**SM 42:2**

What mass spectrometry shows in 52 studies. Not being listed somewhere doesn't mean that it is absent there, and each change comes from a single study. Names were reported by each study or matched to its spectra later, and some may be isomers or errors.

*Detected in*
blood plasma (Homo sapiens) | 11 studies
blood serum (Homo sapiens) | 4 studies
sciatic nerve (Mus musculus) | 3 studies
blood plasma (Mus musculus) | 3 studies
Huh-7 Lok cells (Homo sapiens) | 2 studies
kidney (Mus musculus) | 2 studies
retina (Mus musculus) | 2 studies
right ventricle (Ovis aries) | 2 studies
eggs (Aedes albopictus) | 1 study
duodenum (Canis lupus familiaris) | 1 study
ileum (Canis lupus familiaris) | 1 study
colon (Canis lupus familiaris) | 1 study
rectum (Canis lupus familiaris) | 1 study
blood plasma (Canis lupus familiaris) | 1 study
urine (Homo sapiens) | 1 study
kidney (Homo sapiens) | 1 study
bronchoalveolar lavage fluid (Homo sapiens) | 1 study
Huh7 cells (Homo sapiens) | 1 study
subcutaneous adipose tissue (Homo sapiens) | 1 study
GSC 8-11 cells (Homo sapiens) | 1 study
pancreatic cyst fluid (Homo sapiens) | 1 study
skeletal muscle (Homo sapiens) | 1 study
muscle (Homo sapiens) | 1 study
cerebrospinal fluid (Homo sapiens) | 1 study
liver (Homo sapiens) | 1 study
prostate (Homo sapiens) | 1 study
umbilical cord blood plasma (Homo sapiens) | 1 study
cord blood plasma (Homo sapiens) | 1 study
adipose stem cells (Homo sapiens) | 1 study
Hep3B cells (Homo sapiens) | 1 study
glioblastoma stem cells (Homo sapiens) | 1 study
A549 cells (Homo sapiens) | 1 study
juvenile whole animal (Metacarcinus magister) | 1 study
liver (Mus musculus) | 1 study
dorsal root ganglion (Mus musculus) | 1 study
macrophages (Mus musculus) | 1 study
skeletal muscle (Mus musculus) | 1 study
lung airways (Mus musculus) | 1 study
paw skin (Mus musculus) | 1 study
blood plasma (Rattus norvegicus) | 1 study
supraspinatus muscle (Rattus norvegicus) | 1 study
distal colon (Rattus norvegicus) | 1 study
colon (Rattus norvegicus) | 1 study
intestinal neoplasm (Rattus norvegicus) | 1 study

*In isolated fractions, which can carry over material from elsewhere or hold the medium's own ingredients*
culture medium (Cricetulus griseus) | 1 study
blood plasma, lipoprotein fractions (Mus musculus) | 1 study

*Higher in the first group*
left ventricle heart tissue of mice | infarct region 3 h after ischemia/reperfusion vs sham control | 1.5x (n=6)
left ventricle heart tissue of mice | infarct region 24 h after ischemia/reperfusion vs sham control | 2.2x (n=6)
left ventricle heart tissue of mice | infarct region 3 days after ischemia/reperfusion vs sham control | 2.8x (n=6)
left ventricle heart tissue of mice | infarct region 7 days after ischemia/reperfusion vs sham control | 1.8x (n=6)
left ventricle heart tissue of mice | border region 3 days after ischemia/reperfusion vs sham control | 2.7x (n=6)
left supraspinatus muscle of rats | 30 days after rotator cuff tear vs before tear | 2x (n=5)
left supraspinatus muscle of rats | 60 days after rotator cuff tear vs before tear | 1.7x (n=5)

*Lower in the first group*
human RKI1 patient-derived glioblastoma stem cells | CMPD1 (25 µM, 14 days) persister cells vs untreated parent cells | 17x (n=3)

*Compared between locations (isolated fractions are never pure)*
left ventricle heart tissue of mice | infarct vs remote region 3 days after ischemia/reperfusion | 2x higher (n=6)